**MAP7D2 MAP7 domain containing 2 in Macaca fascicularis**

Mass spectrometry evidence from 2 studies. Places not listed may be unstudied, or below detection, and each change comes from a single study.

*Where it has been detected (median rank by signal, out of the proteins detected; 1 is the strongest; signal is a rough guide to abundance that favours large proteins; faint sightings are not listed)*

  spinal cord [#1500 of 5200 (1 study)]
  cerebral cortex [#2100 of 5300 (1 study)]

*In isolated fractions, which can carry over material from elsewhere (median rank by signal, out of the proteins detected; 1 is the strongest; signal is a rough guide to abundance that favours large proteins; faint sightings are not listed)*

  cerebral cortex, synaptosomes [#2000 of 7900 (1 study)]